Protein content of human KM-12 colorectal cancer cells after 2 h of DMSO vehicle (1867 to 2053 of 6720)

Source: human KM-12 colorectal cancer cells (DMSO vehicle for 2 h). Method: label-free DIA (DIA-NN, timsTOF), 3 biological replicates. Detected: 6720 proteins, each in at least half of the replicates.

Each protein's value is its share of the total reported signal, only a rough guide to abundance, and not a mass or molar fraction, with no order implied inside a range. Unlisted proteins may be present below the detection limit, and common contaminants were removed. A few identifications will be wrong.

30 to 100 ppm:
{"gene_name": "ACAA1", "protein_id": "P09110", "name": "3-ketoacyl-CoA thiolase, peroxisomal"}
{"gene_name": "ACYP1", "protein_id": "P07311", "name": "Acylphosphatase-1"}
{"gene_name": "AGO2", "protein_id": "Q9UKV8", "name": "Protein argonaute-2"}
{"gene_name": "ALDH1B1", "protein_id": "P30837", "name": "Aldehyde dehydrogenase X, mitochondrial"}
{"gene_name": "ALG3", "protein_id": "Q92685", "name": "Dol-P-Man:Man(5)GlcNAc(2)-PP-Dol alpha-1,3-mannosyltransferase"}
{"gene_name": "APLP2", "protein_id": "Q06481", "name": "Amyloid beta precursor like protein 2"}
{"gene_name": "ARFGAP2", "protein_id": "Q8N6H7", "name": "ADP-ribosylation factor GTPase-activating protein 2"}
{"gene_name": "ARGLU1", "protein_id": "Q9NWB6", "name": "Arginine and glutamate-rich protein 1"}
{"gene_name": "ARHGEF7", "protein_id": "Q14155", "name": "Rho guanine nucleotide exchange factor 7"}
{"gene_name": "ARL3", "protein_id": "P36405", "name": "ADP-ribosylation factor-like protein 3"}
{"gene_name": "ATP13A1", "protein_id": "Q9HD20", "name": "Endoplasmic reticulum transmembrane helix translocase"}
{"gene_name": "ATP1B3", "protein_id": "P54709", "name": "Sodium/potassium-transporting ATPase subunit beta-3"}
{"gene_name": "ATP5MJ", "protein_id": "P56378", "name": "ATP synthase F(0) complex subunit j, mitochondrial"}
{"gene_name": "ATP6V0A1", "protein_id": "Q93050", "name": "V-type proton ATPase 116 kDa subunit a 1"}
{"gene_name": "BABAM2", "protein_id": "Q9NXR7", "name": "BRISC and BRCA1-A complex member 2"}
{"gene_name": "BAG6", "protein_id": "P46379", "name": "Large proline-rich protein BAG6"}
{"gene_name": "BRD3", "protein_id": "Q15059", "name": "Bromodomain-containing protein 3"}
{"gene_name": "BROX", "protein_id": "Q5VW32", "name": "BRO1 domain-containing protein BROX"}
{"gene_name": "BUD23", "protein_id": "O43709", "name": "18S rRNA (guanine-N(7))-methyltransferase"}
{"gene_name": "CALB2", "protein_id": "P22676", "name": "Calretinin"}
{"gene_name": "CANT1", "protein_id": "Q8WVQ1", "name": "Soluble calcium-activated nucleotidase 1"}
{"gene_name": "CC2D1A", "protein_id": "Q6P1N0", "name": "Coiled-coil and C2 domain-containing protein 1A"}
{"gene_name": "CHAF1A", "protein_id": "Q13111", "name": "Chromatin assembly factor 1 subunit A"}
{"gene_name": "CHID1", "protein_id": "Q9BWS9", "name": "Chitinase domain-containing protein 1"}
{"gene_name": "CLIC4", "protein_id": "Q9Y696", "name": "Chloride intracellular channel protein 4"}
{"gene_name": "CMTR1", "protein_id": "Q8N1G2", "name": "Cap-specific mRNA (nucleoside-2'-O-)-methyltransferase 1"}
{"gene_name": "CNN2", "protein_id": "Q99439", "name": "Calponin-2"}
{"gene_name": "CNOT7", "protein_id": "Q9UIV1", "name": "CCR4-NOT transcription complex subunit 7"}
{"gene_name": "COMT", "protein_id": "P21964", "name": "Catechol O-methyltransferase"}
{"gene_name": "CSDE1", "protein_id": "O75534", "name": "Cold shock domain-containing protein E1"}
{"gene_name": "CTSC", "protein_id": "P53634", "name": "Dipeptidyl peptidase 1"}
{"gene_name": "CWF19L1", "protein_id": "Q69YN2", "name": "CWF19-like protein 1"}
{"gene_name": "CYB5R3", "protein_id": "P00387", "name": "NADH-cytochrome b5 reductase 3"}
{"gene_name": "DCAF13", "protein_id": "Q9NV06", "name": "DDB1- and CUL4-associated factor 13"}
{"gene_name": "DCTPP1", "protein_id": "Q9H773", "name": "dCTP pyrophosphatase 1"}
{"gene_name": "DDX31", "protein_id": "Q9H8H2", "name": "ATP-dependent DNA helicase DDX31"}
{"gene_name": "DNAJA2", "protein_id": "O60884", "name": "DnaJ homolog subfamily A member 2"}
{"gene_name": "DNAJC8", "protein_id": "O75937", "name": "DnaJ homolog subfamily C member 8"}
{"gene_name": "DOCK1", "protein_id": "Q14185", "name": "Dedicator of cytokinesis protein 1"}
{"gene_name": "ECHDC1", "protein_id": "Q9NTX5", "name": "Ethylmalonyl-CoA decarboxylase"}
{"gene_name": "ECPAS", "protein_id": "Q5VYK3", "name": "Proteasome adapter and scaffold protein ECM29"}
{"gene_name": "EFL1", "protein_id": "Q7Z2Z2", "name": "Elongation factor-like GTPase 1"}
{"gene_name": "EIF2B5", "protein_id": "Q13144", "name": "Translation initiation factor eIF2B subunit epsilon"}
{"gene_name": "EIPR1", "protein_id": "Q53HC9", "name": "EARP and GARP complex-interacting protein 1"}
{"gene_name": "EMC2", "protein_id": "Q15006", "name": "ER membrane protein complex subunit 2"}
{"gene_name": "EP400", "protein_id": "Q96L91", "name": "E1A-binding protein p400"}
{"gene_name": "ERP44", "protein_id": "Q9BS26", "name": "Endoplasmic reticulum resident protein 44"}
{"gene_name": "ESF1", "protein_id": "Q9H501", "name": "ESF1 homolog"}
{"gene_name": "ESRP1", "protein_id": "Q6NXG1", "name": "Epithelial splicing regulatory protein 1"}
{"gene_name": "FABP5", "protein_id": "Q01469", "name": "Fatty acid-binding protein 5"}
{"gene_name": "FADS2", "protein_id": "O95864", "name": "Acyl-CoA 6-desaturase"}
{"gene_name": "FOSL2", "protein_id": "P15408", "name": "Fos-related antigen 2"}
{"gene_name": "FRG1", "protein_id": "Q14331", "name": "Protein FRG1"}
{"gene_name": "FSCN1", "protein_id": "Q16658", "name": "Fascin"}
{"gene_name": "G6PD", "protein_id": "P11413", "name": "Glucose-6-phosphate 1-dehydrogenase"}
{"gene_name": "GALNT3", "protein_id": "Q14435", "name": "Polypeptide N-acetylgalactosaminyltransferase 3"}
{"gene_name": "GDI1", "protein_id": "P31150", "name": "Rab GDP dissociation inhibitor alpha"}
{"gene_name": "GLB1", "protein_id": "P16278", "name": "Beta-galactosidase"}
{"gene_name": "GOLPH3", "protein_id": "Q9H4A6", "name": "Golgi phosphoprotein 3"}
{"gene_name": "GRWD1", "protein_id": "Q9BQ67", "name": "Glutamate-rich WD repeat-containing protein 1"}
{"gene_name": "GTF3C4", "protein_id": "Q9UKN8", "name": "General transcription factor 3C polypeptide 4"}
{"gene_name": "HCCS", "protein_id": "P53701", "name": "Holocytochrome c-type synthase"}
{"gene_name": "HINT1", "protein_id": "P49773", "name": "Adenosine 5'-monophosphoramidase HINT1"}
{"gene_name": "HNF4A", "protein_id": "P41235", "name": "Hepatocyte nuclear factor 4-alpha"}
{"gene_name": "IRF2BP2", "protein_id": "Q7Z5L9", "name": "Interferon regulatory factor 2-binding protein 2"}
{"gene_name": "JAGN1", "protein_id": "Q8N5M9", "name": "Protein jagunal homolog 1"}
{"gene_name": "JPT2", "protein_id": "Q9H910", "name": "Jupiter microtubule associated homolog 2"}
{"gene_name": "JRKL", "protein_id": "Q9Y4A0", "name": "Jerky protein homolog-like"}
{"gene_name": "KDELR1", "protein_id": "P24390", "name": "ER lumen protein-retaining receptor 1"}
{"gene_name": "KDM3B", "protein_id": "Q7LBC6", "name": "Lysine-specific demethylase 3B"}
{"gene_name": "KIF4A", "protein_id": "O95239", "name": "Chromosome-associated kinesin KIF4A"}
{"gene_name": "LAMTOR1", "protein_id": "Q6IAA8", "name": "Ragulator complex protein LAMTOR1"}
{"gene_name": "LDLR", "protein_id": "P01130", "name": "Low-density lipoprotein receptor"}
{"gene_name": "LMBR1", "protein_id": "Q8WVP7", "name": "Limb region 1 protein homolog"}
{"gene_name": "LNPEP", "protein_id": "Q9UIQ6", "name": "Leucyl-cystinyl aminopeptidase"}
{"gene_name": "LRCH1", "protein_id": "Q9Y2L9", "name": "Leucine-rich repeat and calponin homology domain-containing protein 1"}
{"gene_name": "LRWD1", "protein_id": "Q9UFC0", "name": "Leucine-rich repeat and WD repeat-containing protein 1"}
{"gene_name": "LSM14B", "protein_id": "Q9BX40", "name": "Protein LSM14 homolog B"}
{"gene_name": "LSM8", "protein_id": "O95777", "name": "U6 snRNA-associated Sm-like protein LSm8"}
{"gene_name": "MAPK1", "protein_id": "P28482", "name": "Mitogen-activated protein kinase 1"}
{"gene_name": "MARCKSL1", "protein_id": "P49006", "name": "MARCKS-related protein"}
{"gene_name": "MARK2", "protein_id": "Q7KZI7", "name": "Serine/threonine-protein kinase MARK2"}
{"gene_name": "MBOAT7", "protein_id": "Q96N66", "name": "Membrane-bound acylglycerophosphatidylinositol O-acyltransferase MBOAT7"}
{"gene_name": "MMTAG2", "protein_id": "Q9BU76", "name": "Multiple myeloma tumor-associated protein 2"}
{"gene_name": "MPC2", "protein_id": "O95563", "name": "Mitochondrial pyruvate carrier 2"}
{"gene_name": "MRPL34", "protein_id": "Q9BQ48", "name": "Large ribosomal subunit protein bL34m"}
{"gene_name": "MRPL47", "protein_id": "Q9HD33", "name": "Large ribosomal subunit protein uL29m"}
{"gene_name": "MRPL50", "protein_id": "Q8N5N7", "name": "Large ribosomal subunit protein mL50"}
{"gene_name": "MRPL55", "protein_id": "Q7Z7F7", "name": "Large ribosomal subunit protein mL55"}
{"gene_name": "MRPS2", "protein_id": "Q9Y399", "name": "Small ribosomal subunit protein uS2m"}
{"gene_name": "MRPS30", "protein_id": "Q9NP92", "name": "Large ribosomal subunit protein mL65"}
{"gene_name": "MT-CYB", "protein_id": "P00156", "name": "Cytochrome b"}
{"gene_name": "MT-ND5", "protein_id": "P03915", "name": "NADH-ubiquinone oxidoreductase chain 5"}
{"gene_name": "MTIF2", "protein_id": "P46199", "name": "Translation initiation factor IF-2, mitochondrial"}
{"gene_name": "MVB12A", "protein_id": "Q96EY5", "name": "Multivesicular body subunit 12A"}
{"gene_name": "MYADM", "protein_id": "Q96S97", "name": "Myeloid-associated differentiation marker"}
{"gene_name": "MYO1B", "protein_id": "O43795", "name": "Unconventional myosin-Ib"}
{"gene_name": "NAA15", "protein_id": "Q9BXJ9", "name": "N-alpha-acetyltransferase 15, NatA auxiliary subunit"}
{"gene_name": "NCBP3", "protein_id": "Q53F19", "name": "Nuclear cap-binding protein subunit 3"}
{"gene_name": "NCEH1", "protein_id": "Q6PIU2", "name": "Neutral cholesterol ester hydrolase 1"}
{"gene_name": "NCOR1", "protein_id": "O75376", "name": "Nuclear receptor corepressor 1"}
{"gene_name": "NDUFA12", "protein_id": "Q9UI09", "name": "NADH dehydrogenase [ubiquinone] 1 alpha subcomplex subunit 12"}
{"gene_name": "NDUFB9", "protein_id": "Q9Y6M9", "name": "NADH dehydrogenase [ubiquinone] 1 beta subcomplex subunit 9"}
{"gene_name": "NELFB", "protein_id": "Q8WX92", "name": "Negative elongation factor B"}
{"gene_name": "NFXL1", "protein_id": "Q6ZNB6", "name": "NF-X1-type zinc finger protein NFXL1"}
{"gene_name": "NT5C3A", "protein_id": "Q9H0P0", "name": "Cytosolic 5'-nucleotidase 3A"}
{"gene_name": "NTRK1", "protein_id": "P04629", "name": "High affinity nerve growth factor receptor"}
{"gene_name": "NUDCD1", "protein_id": "Q96RS6", "name": "NudC domain-containing protein 1"}
{"gene_name": "NUMB", "protein_id": "P49757", "name": "Protein numb homolog"}
{"gene_name": "NUP85", "protein_id": "Q9BW27", "name": "Nuclear pore complex protein Nup85"}
{"gene_name": "NUP88", "protein_id": "Q99567", "name": "Nuclear pore complex protein Nup88"}
{"gene_name": "OSBPL3", "protein_id": "Q9H4L5", "name": "Oxysterol-binding protein-related protein 3"}
{"gene_name": "OSBPL9", "protein_id": "Q96SU4", "name": "Oxysterol-binding protein-related protein 9"}
{"gene_name": "OXCT1", "protein_id": "P55809", "name": "Succinyl-CoA:3-ketoacid coenzyme A transferase 1, mitochondrial"}
{"gene_name": "PARN", "protein_id": "O95453", "name": "Poly(A)-specific ribonuclease PARN"}
{"gene_name": "PAXBP1", "protein_id": "Q9Y5B6", "name": "PAX3- and PAX7-binding protein 1"}
{"gene_name": "PCMT1", "protein_id": "P22061", "name": "Protein-L-isoaspartate(D-aspartate) O-methyltransferase"}
{"gene_name": "PDS5B", "protein_id": "Q9NTI5", "name": "Sister chromatid cohesion protein PDS5 homolog B"}
{"gene_name": "PEPD", "protein_id": "P12955", "name": "Xaa-Pro dipeptidase"}
{"gene_name": "PEX14", "protein_id": "O75381", "name": "Peroxisomal membrane protein PEX14"}
{"gene_name": "PFDN1", "protein_id": "O60925", "name": "Prefoldin subunit 1"}
{"gene_name": "PFKFB2", "protein_id": "O60825", "name": "6-phosphofructo-2-kinase/fructose-2,6-bisphosphatase 2"}
{"gene_name": "PGM1", "protein_id": "P36871", "name": "Phosphoglucomutase-1"}
{"gene_name": "PIGK", "protein_id": "Q92643", "name": "GPI-anchor transamidase"}
{"gene_name": "PIGU", "protein_id": "Q9H490", "name": "GPI-anchor transamidase component PIGU"}
{"gene_name": "PIN4", "protein_id": "Q9Y237", "name": "Peptidyl-prolyl cis-trans isomerase NIMA-interacting 4"}
{"gene_name": "PLEK2", "protein_id": "Q9NYT0", "name": "Pleckstrin-2"}
{"gene_name": "PLOD3", "protein_id": "O60568", "name": "Multifunctional procollagen lysine hydroxylase and glycosyltransferase LH3"}
{"gene_name": "POLR1E", "protein_id": "Q9GZS1", "name": "DNA-directed RNA polymerase I subunit RPA49"}
{"gene_name": "POLR3F", "protein_id": "Q9H1D9", "name": "DNA-directed RNA polymerase III subunit RPC6"}
{"gene_name": "PPME1", "protein_id": "Q9Y570", "name": "Protein phosphatase methylesterase 1"}
{"gene_name": "PPP1CB", "protein_id": "P62140", "name": "Serine/threonine-protein phosphatase PP1-beta catalytic subunit"}
{"gene_name": "PPP4R2", "protein_id": "Q9NY27", "name": "Serine/threonine-protein phosphatase 4 regulatory subunit 2"}
{"gene_name": "PPP6R3", "protein_id": "Q5H9R7", "name": "Serine/threonine-protein phosphatase 6 regulatory subunit 3"}
{"gene_name": "PRPSAP2", "protein_id": "O60256", "name": "Phosphoribosyl pyrophosphate synthase-associated protein 2"}
{"gene_name": "PSMF1", "protein_id": "Q92530", "name": "Proteasome inhibitor PI31 subunit"}
{"gene_name": "PTK2", "protein_id": "Q05397", "name": "Focal adhesion kinase 1"}
{"gene_name": "PURB", "protein_id": "Q96QR8", "name": "Transcriptional regulator protein Pur-beta"}
{"gene_name": "PYCR2", "protein_id": "Q96C36", "name": "Pyrroline-5-carboxylate reductase 2"}
{"gene_name": "RAB11FIP1", "protein_id": "Q6WKZ4", "name": "Rab11 family-interacting protein 1"}
{"gene_name": "RB1", "protein_id": "P06400", "name": "Retinoblastoma-associated protein"}
{"gene_name": "RBM6", "protein_id": "P78332", "name": "RNA-binding protein 6"}
{"gene_name": "RBPMS", "protein_id": "Q93062", "name": "RNA-binding protein with multiple splicing"}
{"gene_name": "RER1", "protein_id": "O15258", "name": "Protein RER1"}
{"gene_name": "RFC1", "protein_id": "P35251", "name": "Replication factor C subunit 1"}
{"gene_name": "RFT1", "protein_id": "Q96AA3", "name": "Man(5)GlcNAc(2)-PP-dolichol translocation protein RFT1"}
{"gene_name": "RMND1", "protein_id": "Q9NWS8", "name": "Required for meiotic nuclear division protein 1 homolog"}
{"gene_name": "RP2", "protein_id": "O75695", "name": "Protein XRP2"}
{"gene_name": "RRAGC", "protein_id": "Q9HB90", "name": "Ras-related GTP-binding protein C"}
{"gene_name": "SDCBP", "protein_id": "O00560", "name": "Syntenin-1"}
{"gene_name": "SDHA", "protein_id": "P31040", "name": "Succinate dehydrogenase [ubiquinone] flavoprotein subunit, mitochondrial"}
{"gene_name": "SEC13", "protein_id": "P55735", "name": "Protein SEC13 homolog"}
{"gene_name": "SEC23A", "protein_id": "Q15436", "name": "Protein transport protein Sec23A"}
{"gene_name": "SH3BGRL2", "protein_id": "Q9UJC5", "name": "SH3 domain-binding glutamic acid-rich-like protein 2"}
{"gene_name": "SLC27A2", "protein_id": "O14975", "name": "Long-chain fatty acid transport protein 2"}
{"gene_name": "SLC35B2", "protein_id": "Q8TB61", "name": "Adenosine 3'-phospho 5'-phosphosulfate transporter 1"}
{"gene_name": "SMC4", "protein_id": "Q9NTJ3", "name": "Structural maintenance of chromosomes protein 4"}
{"gene_name": "SMCHD1", "protein_id": "A6NHR9", "name": "Structural maintenance of chromosomes flexible hinge domain-containing protein 1"}
{"gene_name": "SNX1", "protein_id": "Q13596", "name": "Sorting nexin-1"}
{"gene_name": "SPINT1", "protein_id": "O43278", "name": "Kunitz-type protease inhibitor 1"}
{"gene_name": "SRI", "protein_id": "P30626", "name": "Sorcin"}
{"gene_name": "STRN", "protein_id": "O43815", "name": "Striatin"}
{"gene_name": "STUB1", "protein_id": "Q9UNE7", "name": "E3 ubiquitin-protein ligase CHIP"}
{"gene_name": "SURF4", "protein_id": "O15260", "name": "Surfeit locus protein 4"}
{"gene_name": "TARS2", "protein_id": "Q9BW92", "name": "Threonine--tRNA ligase, mitochondrial"}
{"gene_name": "TAX1BP3", "protein_id": "O14907", "name": "Tax1-binding protein 3"}
{"gene_name": "TCF20", "protein_id": "Q9UGU0", "name": "Transcription factor 20"}
{"gene_name": "TNPO1", "protein_id": "Q92973", "name": "Transportin-1"}
{"gene_name": "TPM2", "protein_id": "P07951", "name": "Tropomyosin beta chain"}
{"gene_name": "TRAM1", "protein_id": "Q15629", "name": "Translocating chain-associated membrane protein 1"}
{"gene_name": "TRMT6", "protein_id": "Q9UJA5", "name": "tRNA (adenine(58)-N(1))-methyltransferase non-catalytic subunit TRM6"}
{"gene_name": "TRRAP", "protein_id": "Q9Y4A5", "name": "Transformation/transcription domain-associated protein"}
{"gene_name": "UBE4A", "protein_id": "Q14139", "name": "Ubiquitin conjugation factor E4 A"}
{"gene_name": "UBFD1", "protein_id": "O14562", "name": "Ubiquitin domain-containing protein UBFD1"}
{"gene_name": "UBXN1", "protein_id": "Q04323", "name": "UBX domain-containing protein 1"}
{"gene_name": "UGT8", "protein_id": "Q16880", "name": "2-hydroxyacylsphingosine 1-beta-galactosyltransferase"}
{"gene_name": "UPF2", "protein_id": "Q9HAU5", "name": "Regulator of nonsense transcripts 2"}
{"gene_name": "UROD", "protein_id": "P06132", "name": "Uroporphyrinogen decarboxylase"}
{"gene_name": "USP14", "protein_id": "P54578", "name": "Ubiquitin carboxyl-terminal hydrolase 14"}
{"gene_name": "VAT1", "protein_id": "Q99536", "name": "Synaptic vesicle membrane protein VAT-1 homolog"}
{"gene_name": "VIRMA", "protein_id": "Q69YN4", "name": "Protein virilizer homolog"}
{"gene_name": "VSNL1", "protein_id": "P62760", "name": "Visinin-like protein 1"}
{"gene_name": "WASHC5", "protein_id": "Q12768", "name": "WASH complex subunit 5"}
{"gene_name": "WDR81", "protein_id": "Q562E7", "name": "WD repeat-containing protein 81"}
{"gene_name": "YTHDC1", "protein_id": "Q96MU7", "name": "YTH domain-containing protein 1"}
{"gene_name": "ZBTB7A", "protein_id": "O95365", "name": "Zinc finger and BTB domain-containing protein 7A"}
{"gene_name": "ZRANB2", "protein_id": "O95218", "name": "Zinc finger Ran-binding domain-containing protein 2"}